Danio rerio myh9b, Myosin, heavy chain 9b, non-muscle

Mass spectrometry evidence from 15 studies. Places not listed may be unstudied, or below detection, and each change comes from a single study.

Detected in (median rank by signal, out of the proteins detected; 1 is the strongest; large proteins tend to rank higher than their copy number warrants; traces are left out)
  sperm	no. 41 of 4700 (1 study)
  testis	no. 34 of 1100 (1 study)
  gut	no. 23 of 480 (1 study)
  atrium	no. 210 of 5300 (1 study)
  gastrointestinal tract	no. 120 of 1700 (1 study)
  larva	no. 260 of 6000 (1 study)
  eye	no. 240 of 2700 (1 study)
  ventricle	no. 340 of 5000 (1 study)
  endothelial cells	no. 220 of 2000 (1 study)
  liver	no. 270 of 3000 (2 studies, 43 to 500)
  larval trunk	no. 470 of 5700 (1 study)
  heart	no. 220 of 1200 (1 study)
  embryo	no. 620 of 4600 (2 studies, 540 to 700)
  heart ventricle	no. 270 of 440 (1 study)

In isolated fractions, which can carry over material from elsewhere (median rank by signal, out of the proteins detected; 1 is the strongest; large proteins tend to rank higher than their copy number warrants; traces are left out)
  skeletal muscle, mitochondria	no. 36 of 1100 (1 study)

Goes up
  bbs1 knockout vs wild type — whole eyes of adult zebrafish — 1.6-fold (n=4)